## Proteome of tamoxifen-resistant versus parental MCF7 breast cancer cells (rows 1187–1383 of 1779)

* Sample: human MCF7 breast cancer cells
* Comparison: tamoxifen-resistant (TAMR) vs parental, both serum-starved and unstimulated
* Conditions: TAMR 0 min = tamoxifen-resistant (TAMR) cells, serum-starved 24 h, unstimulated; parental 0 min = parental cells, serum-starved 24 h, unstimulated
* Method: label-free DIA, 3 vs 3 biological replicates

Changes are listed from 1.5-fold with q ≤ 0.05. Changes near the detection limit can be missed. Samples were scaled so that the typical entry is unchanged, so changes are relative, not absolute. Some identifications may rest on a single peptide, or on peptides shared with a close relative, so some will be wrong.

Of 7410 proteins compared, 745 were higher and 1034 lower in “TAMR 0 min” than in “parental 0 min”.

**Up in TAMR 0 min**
{"gene": "RIOK3", "factor": "1.6x", "replicates_agreeing": "3/3"}
{"gene": "PCBD1", "factor": "1.6x", "replicates_agreeing": "3/3"}
{"gene": "RAB9A", "factor": "1.6x", "replicates_agreeing": "3/3"}
{"gene": "CYB5B", "factor": "1.6x", "replicates_agreeing": "3/3"}
{"gene": "APOO", "factor": "1.6x", "replicates_agreeing": "3/3"}
{"gene": "GAPVD1", "factor": "1.6x", "replicates_agreeing": "3/3"}
{"gene": "COX18", "factor": "1.6x", "replicates_agreeing": "3/3"}
{"gene": "ADAM10", "factor": "1.6x", "replicates_agreeing": "3/3"}
{"gene": "SCRN3", "factor": "1.6x", "replicates_agreeing": "3/3"}
{"gene": "AK2", "factor": "1.6x", "replicates_agreeing": "3/3"}
{"gene": "ETFRF1", "factor": "1.6x", "replicates_agreeing": "3/3"}
{"gene": "DPYSL5", "factor": "1.6x", "replicates_agreeing": "3/3"}
{"gene": "STX17", "factor": "1.6x", "replicates_agreeing": "3/3"}
{"gene": "ARRB1", "factor": "1.6x", "replicates_agreeing": "3/3"}
{"gene": "CD2AP", "factor": "1.6x", "replicates_agreeing": "3/3"}
{"gene": "PARP16", "factor": "1.6x", "replicates_agreeing": "3/3"}
{"gene": "ATP5F1A", "factor": "1.6x", "replicates_agreeing": "3/3"}
{"gene": "PCBD2", "factor": "1.6x", "replicates_agreeing": "3/3"}
{"gene": "ABCF1", "factor": "1.6x", "replicates_agreeing": "3/3"}
{"gene": "ATP5F1B", "factor": "1.6x", "replicates_agreeing": "3/3"}
{"gene": "ATXN7L3", "factor": "1.6x", "replicates_agreeing": "3/3"}
{"gene": "MTM1", "factor": "1.6x", "replicates_agreeing": "3/3"}
{"gene": "LNPK", "factor": "1.6x", "replicates_agreeing": "3/3"}
{"gene": "PHF2", "factor": "1.6x", "replicates_agreeing": "3/3"}
{"gene": "CRACR2A", "factor": "1.6x", "replicates_agreeing": "3/3"}
{"gene": "ALDH18A1", "factor": "1.6x", "replicates_agreeing": "3/3"}
{"gene": "ERMP1", "factor": "1.6x", "replicates_agreeing": "3/3"}
{"gene": "ILRUN", "factor": "1.6x", "replicates_agreeing": "3/3"}
{"gene": "VAPB", "factor": "1.6x", "replicates_agreeing": "3/3"}
{"gene": "ITPR3", "factor": "1.6x", "replicates_agreeing": "3/3"}
{"gene": "VASP", "factor": "1.6x", "replicates_agreeing": "3/3"}
{"gene": "FAM83G", "factor": "1.6x", "replicates_agreeing": "3/3"}
{"gene": "NOL3", "factor": "1.6x", "replicates_agreeing": "3/3"}
{"gene": "APOOL", "factor": "1.6x", "replicates_agreeing": "3/3"}
{"gene": "ARL6IP6", "factor": "1.6x", "replicates_agreeing": "2/2"}
{"gene": "CLPTM1L", "factor": "1.6x", "replicates_agreeing": "3/3"}
{"gene": "ACAA2", "factor": "1.6x", "replicates_agreeing": "3/3"}
{"gene": "NCEH1", "factor": "1.6x", "replicates_agreeing": "3/3"}
{"gene": "DPY19L1", "factor": "1.6x", "replicates_agreeing": "3/3"}
{"gene": "SSBP2", "factor": "1.6x", "replicates_agreeing": "3/3"}
{"gene": "ZDHHC3", "factor": "1.6x", "replicates_agreeing": "3/3"}
{"gene": "CDC42SE2", "factor": "1.6x", "replicates_agreeing": "3/3"}
{"gene": "GNS", "factor": "1.6x", "replicates_agreeing": "3/3"}
{"gene": "MAPKAP1", "factor": "1.6x", "replicates_agreeing": "3/3"}
{"gene": "UBAC1", "factor": "1.6x", "replicates_agreeing": "3/3"}
{"gene": "TALDO1", "factor": "1.6x", "replicates_agreeing": "3/3"}
{"gene": "LMO7", "factor": "1.6x", "replicates_agreeing": "3/3"}
{"gene": "GOLGA1", "factor": "1.6x", "replicates_agreeing": "3/3"}
{"gene": "CNN2", "factor": "1.6x", "replicates_agreeing": "3/3"}
{"gene": "TP53I11", "factor": "1.6x", "replicates_agreeing": "3/3"}
{"gene": "XPNPEP1", "factor": "1.6x", "replicates_agreeing": "3/3"}
{"gene": "SLC11A2", "factor": "1.6x", "replicates_agreeing": "3/3"}
{"gene": "SIVA1", "factor": "1.6x", "replicates_agreeing": "3/3"}
{"gene": "LPCAT1", "factor": "1.6x", "replicates_agreeing": "3/3"}
{"gene": "TNFRSF10B", "factor": "1.6x", "replicates_agreeing": "3/3"}
{"gene": "GNPNAT1", "factor": "1.6x", "replicates_agreeing": "3/3"}
{"gene": "HARS2", "factor": "1.6x", "replicates_agreeing": "3/3"}
{"gene": "HSD17B4", "factor": "1.6x", "replicates_agreeing": "3/3"}
{"gene": "AK3", "factor": "1.6x", "replicates_agreeing": "3/3"}
{"gene": "PYCR3", "factor": "1.6x", "replicates_agreeing": "3/3"}
{"gene": "POGLUT1", "factor": "1.6x", "replicates_agreeing": "3/3"}
{"gene": "MCTS1", "factor": "1.6x", "replicates_agreeing": "3/3"}
{"gene": "PREX1", "factor": "1.6x", "replicates_agreeing": "3/3"}
{"gene": "HK1", "factor": "1.6x", "replicates_agreeing": "3/3"}
{"gene": "BRPF3", "factor": "1.6x", "replicates_agreeing": "3/3"}
{"gene": "RPS6KA1", "factor": "1.6x", "replicates_agreeing": "3/3"}
{"gene": "DNAJC1", "factor": "1.6x", "replicates_agreeing": "3/3"}
{"gene": "GAR1", "factor": "1.6x", "replicates_agreeing": "3/3"}
{"gene": "MTCH2", "factor": "1.6x", "replicates_agreeing": "3/3"}
{"gene": "SIPA1L1", "factor": "1.6x", "replicates_agreeing": "3/3"}
{"gene": "PRDX1", "factor": "1.6x", "replicates_agreeing": "3/3"}
{"gene": "NDUFAF4", "factor": "1.6x", "replicates_agreeing": "3/3"}
{"gene": "GDE1", "factor": "1.6x", "replicates_agreeing": "3/3"}
{"gene": "TXN", "factor": "1.6x", "replicates_agreeing": "3/3"}
{"gene": "RAB1B", "factor": "1.6x", "replicates_agreeing": "3/3"}
{"gene": "SUB1", "factor": "1.6x", "replicates_agreeing": "3/3"}
{"gene": "TAMM41", "factor": "1.6x", "replicates_agreeing": "3/3"}
{"gene": "NAAA", "factor": "1.6x", "replicates_agreeing": "3/3"}
{"gene": "CHCHD6", "factor": "1.6x", "replicates_agreeing": "3/3"}
{"gene": "OXNAD1", "factor": "1.6x", "replicates_agreeing": "3/3"}
{"gene": "REEP3", "factor": "1.6x", "replicates_agreeing": "3/3"}
{"gene": "PCCA", "factor": "1.6x", "replicates_agreeing": "3/3"}
{"gene": "SLC12A2", "factor": "1.6x", "replicates_agreeing": "3/3"}
{"gene": "PSMB7", "factor": "1.6x", "replicates_agreeing": "3/3"}
{"gene": "POMGNT1", "factor": "1.6x", "replicates_agreeing": "3/3"}
{"gene": "MRPS6", "factor": "1.6x", "replicates_agreeing": "3/3"}
{"gene": "D2HGDH", "factor": "1.6x", "replicates_agreeing": "3/3"}
{"gene": "H3-7", "factor": "1.6x", "replicates_agreeing": "3/3"}
{"gene": "ZHX3", "factor": "1.6x", "replicates_agreeing": "3/3"}
{"gene": "NDUFA1", "factor": "1.6x", "replicates_agreeing": "3/3"}
{"gene": "MRS2", "factor": "1.6x", "replicates_agreeing": "3/3"}
{"gene": "HACD2", "factor": "1.6x", "replicates_agreeing": "3/3"}
{"gene": "ARL6IP1", "factor": "1.6x", "replicates_agreeing": "3/3"}
{"gene": "POTEF", "factor": "1.6x", "replicates_agreeing": "3/3"}
{"gene": "PDF", "factor": "1.6x", "replicates_agreeing": "3/3"}
{"gene": "BAHCC1", "factor": "1.6x", "replicates_agreeing": "3/3"}
{"gene": "KCTD5", "factor": "1.6x", "replicates_agreeing": "3/3"}
{"gene": "UBE2V1", "factor": "1.6x", "replicates_agreeing": "3/3"}
{"gene": "PPA2", "factor": "1.6x", "replicates_agreeing": "3/3"}

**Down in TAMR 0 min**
{"gene": "AGL", "factor": "1.8x", "replicates_agreeing": "3/3"}
{"gene": "NDC80", "factor": "1.8x", "replicates_agreeing": "3/3"}
{"gene": "GCA", "factor": "1.8x", "replicates_agreeing": "3/3"}
{"gene": "LRCH3", "factor": "1.8x", "replicates_agreeing": "3/3"}
{"gene": "IFT27", "factor": "1.8x", "replicates_agreeing": "3/3"}
{"gene": "TCEA2", "factor": "1.8x", "replicates_agreeing": "3/3"}
{"gene": "MINDY1", "factor": "1.8x", "replicates_agreeing": "2/2"}
{"gene": "PTPRS", "factor": "1.8x", "replicates_agreeing": "3/3"}
{"gene": "CRIPT", "factor": "1.8x", "replicates_agreeing": "3/3"}
{"gene": "ANAPC11", "factor": "1.8x", "replicates_agreeing": "3/3"}
{"gene": "SENP1", "factor": "1.8x", "replicates_agreeing": "2/2"}
{"gene": "TRIM27", "factor": "1.8x", "replicates_agreeing": "3/3"}
{"gene": "FADS1", "factor": "1.8x", "replicates_agreeing": "3/3"}
{"gene": "FIBP", "factor": "1.8x", "replicates_agreeing": "3/3"}
{"gene": "PON2", "factor": "1.8x", "replicates_agreeing": "3/3"}
{"gene": "RTF2", "factor": "1.8x", "replicates_agreeing": "3/3"}
{"gene": "ZFYVE1", "factor": "1.8x", "replicates_agreeing": "3/3"}
{"gene": "CENPI", "factor": "1.8x", "replicates_agreeing": "3/3"}
{"gene": "PANK3", "factor": "1.8x", "replicates_agreeing": "3/3"}
{"gene": "BSCL2", "factor": "1.8x", "replicates_agreeing": "3/3"}
{"gene": "BMP2K", "factor": "1.8x", "replicates_agreeing": "3/3"}
{"gene": "FZD6", "factor": "1.8x", "replicates_agreeing": "3/3"}
{"gene": "EVPL", "factor": "1.8x", "replicates_agreeing": "3/3"}
{"gene": "CCZ1B/CCZ1", "factor": "1.8x", "replicates_agreeing": "3/3"}
{"gene": "MNT", "factor": "1.8x", "replicates_agreeing": "3/3"}
{"gene": "DHX57", "factor": "1.8x", "replicates_agreeing": "3/3"}
{"gene": "BAIAP2", "factor": "1.8x", "replicates_agreeing": "3/3"}
{"gene": "TTC21B", "factor": "1.8x", "replicates_agreeing": "3/3"}
{"gene": "NRBF2", "factor": "1.8x", "replicates_agreeing": "3/3"}
{"gene": "STX8", "factor": "1.8x", "replicates_agreeing": "3/3"}
{"gene": "ATP13A3", "factor": "1.8x", "replicates_agreeing": "3/3"}
{"gene": "STRN", "factor": "1.8x", "replicates_agreeing": "3/3"}
{"gene": "SLC4A2", "factor": "1.8x", "replicates_agreeing": "3/3"}
{"gene": "R3HDM2", "factor": "1.8x", "replicates_agreeing": "3/3"}
{"gene": "MYO5A", "factor": "1.8x", "replicates_agreeing": "3/3"}
{"gene": "UBL7", "factor": "1.8x", "replicates_agreeing": "3/3"}
{"gene": "JAK1", "factor": "1.8x", "replicates_agreeing": "3/3"}
{"gene": "MDM4", "factor": "1.8x", "replicates_agreeing": "3/3"}
{"gene": "NME7", "factor": "1.8x", "replicates_agreeing": "3/3"}
{"gene": "CPPED1", "factor": "1.8x", "replicates_agreeing": "3/3"}
{"gene": "SSH3", "factor": "1.8x", "replicates_agreeing": "3/3"}
{"gene": "NAGK", "factor": "1.8x", "replicates_agreeing": "3/3"}
{"gene": "SPNS1", "factor": "1.8x", "replicates_agreeing": "3/3"}
{"gene": "ZHX2", "factor": "1.8x", "replicates_agreeing": "3/3"}
{"gene": "SPATS2L", "factor": "1.8x", "replicates_agreeing": "3/3"}
{"gene": "ESYT1", "factor": "1.8x", "replicates_agreeing": "3/3"}
{"gene": "SPG11", "factor": "1.8x", "replicates_agreeing": "3/3"}
{"gene": "KDM5B", "factor": "1.8x", "replicates_agreeing": "3/3"}
{"gene": "DTX3", "factor": "1.8x", "replicates_agreeing": "3/3"}
{"gene": "NISCH", "factor": "1.8x", "replicates_agreeing": "3/3"}
{"gene": "RASA2", "factor": "1.8x", "replicates_agreeing": "3/3"}
{"gene": "DHPS", "factor": "1.8x", "replicates_agreeing": "3/3"}
{"gene": "TMEM94", "factor": "1.8x", "replicates_agreeing": "3/3"}
{"gene": "TUBB6", "factor": "1.8x", "replicates_agreeing": "3/3"}
{"gene": "OIP5", "factor": "1.8x", "replicates_agreeing": "3/3"}
{"gene": "PSEN1", "factor": "1.8x", "replicates_agreeing": "3/3"}
{"gene": "FLYWCH1", "factor": "1.8x", "replicates_agreeing": "3/3"}
{"gene": "CREG1", "factor": "1.8x", "replicates_agreeing": "3/3"}
{"gene": "SNX24", "factor": "1.8x", "replicates_agreeing": "3/3"}
{"gene": "CBX3", "factor": "1.8x", "replicates_agreeing": "3/3"}
{"gene": "PIP4K2A", "factor": "1.8x", "replicates_agreeing": "3/3"}
{"gene": "FANCD2", "factor": "1.8x", "replicates_agreeing": "3/3"}
{"gene": "DDX27", "factor": "1.8x", "replicates_agreeing": "3/3"}
{"gene": "HYAL2", "factor": "1.7x", "replicates_agreeing": "3/3"}
{"gene": "KLC3", "factor": "1.7x", "replicates_agreeing": "3/3"}
{"gene": "BLOC1S6", "factor": "1.7x", "replicates_agreeing": "3/3"}
{"gene": "PCMTD2", "factor": "1.7x", "replicates_agreeing": "3/3"}
{"gene": "PEX5", "factor": "1.7x", "replicates_agreeing": "3/3"}
{"gene": "DYNC2I2", "factor": "1.7x", "replicates_agreeing": "3/3"}
{"gene": "YBX2", "factor": "1.7x", "replicates_agreeing": "3/3"}
{"gene": "TBC1D9", "factor": "1.7x", "replicates_agreeing": "3/3"}
{"gene": "RRP36", "factor": "1.7x", "replicates_agreeing": "3/3"}
{"gene": "FBXO6", "factor": "1.7x", "replicates_agreeing": "3/3"}
{"gene": "CTPS2", "factor": "1.7x", "replicates_agreeing": "3/3"}
{"gene": "FOXN3/FOXN2", "factor": "1.7x", "replicates_agreeing": "2/2"}
{"gene": "ECD", "factor": "1.7x", "replicates_agreeing": "3/3"}
{"gene": "FBXL15", "factor": "1.7x", "replicates_agreeing": "3/3"}
{"gene": "PODXL2", "factor": "1.7x", "replicates_agreeing": "3/3"}
{"gene": "TRIM59", "factor": "1.7x", "replicates_agreeing": "3/3"}
{"gene": "COPRS", "factor": "1.7x", "replicates_agreeing": "3/3"}
{"gene": "TTC12", "factor": "1.7x", "replicates_agreeing": "3/3"}
{"gene": "CENPH", "factor": "1.7x", "replicates_agreeing": "3/3"}
{"gene": "SNAP47", "factor": "1.7x", "replicates_agreeing": "3/3"}
{"gene": "DCAF7", "factor": "1.7x", "replicates_agreeing": "3/3"}
{"gene": "LAMP2", "factor": "1.7x", "replicates_agreeing": "3/3"}
{"gene": "RBCK1", "factor": "1.7x", "replicates_agreeing": "3/3"}
{"gene": "CIP2A", "factor": "1.7x", "replicates_agreeing": "3/3"}
{"gene": "PCK2", "factor": "1.7x", "replicates_agreeing": "3/3"}
{"gene": "PIK3R2", "factor": "1.7x", "replicates_agreeing": "3/3"}
{"gene": "PNKP", "factor": "1.7x", "replicates_agreeing": "3/3"}
{"gene": "AP5S1", "factor": "1.7x", "replicates_agreeing": "3/3"}
{"gene": "KDM5C", "factor": "1.7x", "replicates_agreeing": "3/3"}
{"gene": "AGGF1", "factor": "1.7x", "replicates_agreeing": "3/3"}
{"gene": "BORCS5", "factor": "1.7x", "replicates_agreeing": "3/3"}
{"gene": "STARD10", "factor": "1.7x", "replicates_agreeing": "3/3"}
{"gene": "FOCAD", "factor": "1.7x", "replicates_agreeing": "3/3"}
{"gene": "TIMELESS", "factor": "1.7x", "replicates_agreeing": "3/3"}
{"gene": "INTS2", "factor": "1.7x", "replicates_agreeing": "3/3"}